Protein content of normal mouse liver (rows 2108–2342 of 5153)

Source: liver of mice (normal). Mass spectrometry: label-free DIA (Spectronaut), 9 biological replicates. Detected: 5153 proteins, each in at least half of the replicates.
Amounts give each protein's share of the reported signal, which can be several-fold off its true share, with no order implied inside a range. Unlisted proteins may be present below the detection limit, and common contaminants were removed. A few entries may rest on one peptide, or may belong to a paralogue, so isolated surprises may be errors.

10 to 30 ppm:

• Abcb6
• Adpgk
• Aifm2
• Akap1
• Akr1b7
• Ap3m1
• Arglu1
• Arhgap1
• Armc1
• Arpp19
• Aspscr1
• Atp5if1
• Atp6v1e1
• Atp6v1g1
• Banf1
• Bax
• Bdh2
• C2cd2
• Ca8
• Capn1
• Cd68
• Cdc27
• Cdc34
• Cdc42bpb
• Cdk2
• Chpt1
• Ciao1
• Clcc1
• Clec4f
• Clmn
• Clptm1
• Cnih4
• Cnn2
• Cnot3
• Cops5
• Cops6
• Coq10b
• Coro1a
• Cpped1
• Cpsf7
• Csnk2b
• Ctsl
• Cul4a
• Czib
• Dap3
• Dbnl
• Dcaf11
• Dcakd
• Dcps
• Ddrgk1
• Ddx19a
• Ddx21
• Dek
• Dip2a
• Dsp
• Dtx3l
• Ecsit
• Ehd1
• Eif1a
• Eif3m
• Enpp1
• Epha3
• Ergic3
• Fam120c
• Fam210b
• Farp1
• Fbxo15
• Fetub
• Flot1
• Fmc1
• Fubp1
• Fxr2
• Gar1
• Gimap4
• Gltpd2
• Gmps
• Gna13
• Gng12
• Gpx3
• H2ac21
• H3c1
• H3c2
• Hexa
• Hpn
• Hyal2
• Icam1
• Ifi35
• Ilf2
• Ilf3
• Insr
• Irak4
• Irf3
• Isca1
• Iscu
• Itga1
• Itgb3
• Kif5b
• Kpna1
• Kpna6
• Lamc1
• Lancl1
• Ldlr
• Lin7a
• Lrrc47
• Lss
• Lypla2
• Maged1
• Mapk3
• Mapre3
• Marcks
• Mfn2
• Micos10
• Mmab
• Mpp7
• Mrpl14
• Mrpl18
• Mrpl19
• Mrpl23
• Mrpl28
• Mrpl39
• Mrpl4
• Mrpl9
• Mrps15
• Mrps16
• Mrps21
• Mrps24
• Mrps33
• Mrps5
• Mrps7
• Msmo1
• mt-Nd2
• Mtatp6
• Mtfp1
• Mthfs
• Myh10
• Myo18a
• Myo6
• Ndufaf2
• Necap1
• Nek7
• Nfu1
• Nme3
• Nnmt
• Nudt2
• Numbl
• Oxnad1
• Paip1
• Pak2
• Parp9
• Parva
• Pcmtd1
• Pcyt1a
• Pdk2
• Pfdn2
• Pin4
• Plbd2
• Pld3
• Pnpt1
• Poldip3
• Ppl
• Ppp3ca
• Prg2
• Prmt1
• Prpf8
• Psmb9
• Ptges2
• Pts
• Pttg1ip
• Rab5b
• Rabggta
• Rbms1
• Rbx1
• Rhot2
• Robo1
• Rps29
• Rsl1d1
• Rtn4
• Ruvbl1
• S100a1
• Sdf2l1
• Sdr39u1
• Selenoo
• Septin10
• Sf3a1
• Sf3a3
• Sirt3
• Slc25a16
• Slc35d1
• Slmap
• Smap2
• Smarcd2
• Smc1a
• Srp14
• Srrm2
• Srrt
• Srsf5
• Srsf6
• Stim1
• Stxbp3
• Sumo1
• Surf1
• Synj2bp
• Tagln
• Tbcel
• Tbl2
• Thumpd1
• Timm13
• Tjp1
• Tjp2
• Tm7sf2
• Tm9sf2
• Tmem126a
• Tmod3
• Tmprss13
• Tmx2
• Trappc3
• Trip10
• Tsfm
• Twf2
• Uba2
• Ube4a
• Ubl5
• Uchl5
• Ufsp2
• Vamp8
• Vnn1
• Vps26b
• Vtn
• Wbp2
• Xpnpep3
• Xpo7
• Yars2
• Yipf5
• Ykt6
• Ythdf3